Blvra – Biliverdin reductase A, Rattus norvegicus [P46844]

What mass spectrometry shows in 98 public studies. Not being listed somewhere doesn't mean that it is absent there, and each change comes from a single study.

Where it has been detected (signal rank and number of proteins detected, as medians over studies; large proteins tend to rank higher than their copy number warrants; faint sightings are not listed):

- urine | rank 230 of 1900 (1 study)
- cerebrospinal fluid | rank 190 of 990 (1 study)
- NR8383 cells | rank 460 of 3700 (2 studies, 440 to 480)
- spleen | rank 390 of 2600 (1 study)
- spinal cord | rank 570 of 5500 (4 studies, 120 to 1100)
- kidney | rank 510 of 4000 (6 studies, 350 to 860)
- cerebellar white matter | rank 640 of 4900 (1 study)
- PC12 cells | rank 580 of 3600 (3 studies, 430 to 1800)
- cultured neuronal cells | rank 790 of 6300 (1 study)
- oligodendrocyte precursor cells | rank 610 of 3400 (1 study)
- right atrium | rank 880 of 5700 (1 study)
- astrocytes | rank 720 of 3700 (1 study)
- NR8383 macrophages | rank 430 of 1300 (1 study)
- kidney tubules | rank 920 of 5900 (1 study)
- lung | rank 870 of 5100 (3 studies, 750 to 910)
- left atrium | rank 920 of 5600 (1 study)
- cerebellum molecular layer | rank 900 of 5100 (1 study)
- right ventricle | rank 940 of 5300 (1 study)
- trigeminal ganglion | rank 930 of 4800 (1 study)
- left ventricle | rank 1000 of 5400 (1 study)
- bronchoalveolar lavage fluid | rank 300 of 470 (1 study)
- hippocampus | rank 960 of 4400 (9 studies, middle half 900 to 1100)
- medial prefrontal cortex | rank 1000 of 4500 (1 study)
- medial amygdala | rank 1000 of 4500 (1 study)
- INS-1E cells | rank 1300 of 6300 (2 studies, 1200 to 1300)
- primitive heart tube | rank 1400 of 7100 (1 study)
- INS-1 832/13 cells | rank 920 of 3200 (1 study)
- frontal cortex | rank 1300 of 5800 (2 studies, 930 to 1600)
- lateral septum | rank 1000 of 3800 (1 study)
- glomerulus | rank 1300 of 6200 (1 study)
- liver | rank 990 of 3300 (12 studies, middle half 870 to 1100)
- cochlea | rank 820 of 2000 (1 study)
- cardiac fibroblasts | rank 970 of 2800 (1 study)
- heart | rank 1200 of 4100 (10 studies, middle half 1100 to 1300)
- prostate | rank 1200 of 3900 (1 study)
- Sertoli cells | rank 1300 of 4400 (1 study)
- nucleus accumbens | rank 1500 of 5900 (2 studies, 940 to 2100)
- heart left ventricle | rank 1200 of 3300 (4 studies, 810 to 1800)
- skeletal muscle | rank 1000 of 2600 (2 studies, 910 to 1100)
- spinal dorsal horn | rank 840 of 1700 (1 study)
- blood | rank 760 of 1400 (1 study)
- biotube graft | rank 820 of 1600 (1 study)
- brain | rank 1200 of 3000 (8 studies, middle half 1100 to 1300)
- neurointermediate lobe of pituitary | rank 1900 of 7400 (2 studies, 1600 to 2100)
- visual cortex | rank 980 of 1900 (1 study)
- INS-1 cells | rank 1600 of 5000 (1 study)
- cardiomyocytes | rank 1500 of 4000 (3 studies, 900 to 2100)
- muscle | rank 880 of 1400 (1 study)
- heart primordium | rank 2000 of 7200 (1 study)
- neocortex | rank 1400 of 3300 (1 study)
- cerebral cortex | rank 1500 of 3900 (1 study)
- spermatids | rank 1700 of 4200 (1 study)
- ovary | rank 1300 of 2400 (1 study)
- thymus | rank 1700 of 3800 (1 study)
- spermatocytes | rank 1800 of 4300 (1 study)
- testis | rank 1500 of 3000 (4 studies, 1200 to 1800)
- cardiomyocyte-neuron co-culture | rank 1400 of 2500 (1 study)
- heart ventricle | rank 1400 of 2100 (1 study)
- submandibular gland | rank 2000 of 4700 (1 study)
- bone marrow mesenchymal stromal cells | rank 2700 of 7300 (1 study)
- primary hepatocytes | rank 1500 of 2200 (1 study)
- R28 cells | rank 2200 of 4200 (1 study)
- RCS cells | rank 2000 of 3400 (1 study)
- atrial cardiomyocytes | rank 2600 of 4400 (1 study)

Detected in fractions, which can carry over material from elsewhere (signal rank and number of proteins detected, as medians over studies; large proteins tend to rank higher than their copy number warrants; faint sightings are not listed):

- juxtamedullary renal cortex, depleted of abundant proteins | rank 180 of 1500 (1 study)
- outer renal cortex, depleted of abundant proteins | rank 220 of 1500 (1 study)
- INS-1E cells, cytoplasm | rank 590 of 6800 (1 study)
- prefrontal cortex, cytosol | rank 250 of 1200 (2 studies)
- cultured neuronal cells, culture medium | rank 580 of 2900 (1 study)
- liver, microsomes | rank 1500 of 5400 (1 study)

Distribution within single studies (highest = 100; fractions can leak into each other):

- kidney 100, spleen 93, lung 31, liver 26, down to testis 12
- kidney 100, lung 24, skeletal muscle 22, testis 10
- fractions of INS-1E cells: cytoplasm 100, whole 33, nucleus 1, membranes 1

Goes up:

- Rbm20 knockout vs wild type — ventricular heart tissue of 3-week-old rats — 1.6× (n=8)
- 7-day myotubes vs undifferentiated myoblasts — membrane-enriched fraction of rat L6 myoblast cell line differentiated into myotubes — 1.7× (n=3)
- Tbx18 transduction vs GFP transduction — neonatal rat ventricular myocytes in culture — 1.7× (n=5)

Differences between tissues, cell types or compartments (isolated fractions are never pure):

- defect callus with scaffold vs contralateral bone, diabetic rats, 21 days — femoral bone tissue of rats — 1.7× lower (n=4)
- cytoplasm vs total lysate — Rattus norvegicus INS-1E cells — 2.4× higher (n=3)
- membrane fraction vs total lysate — Rattus norvegicus INS-1E cells — 47× lower (n=3)
- nucleus vs total lysate — Rattus norvegicus INS-1E cells — 28× lower (n=3)
- kidney vs lung — Rattus norvegicus — 3.5× higher (n=8, technical repeats)
- tubules vs glomeruli, after ex vivo perifusion — Rattus norvegicus — 1.8× higher (n=3)
- lung vs kidney — Rattus norvegicus — 4.5× lower (n=4)
- skeletal muscle vs liver, both fresh frozen — Rattus norvegicus — 1.6× lower (n=4)
- leg muscle vs kidney — Rattus norvegicus — 4.2× lower (n=4)
- testis vs liver, both fresh frozen — Rattus norvegicus — 2.2× lower (n=4)
- testis vs kidney — Rattus norvegicus — 9.9× lower (n=4)
- testis vs liver — Rattus norvegicus — 1.7× lower (n=3)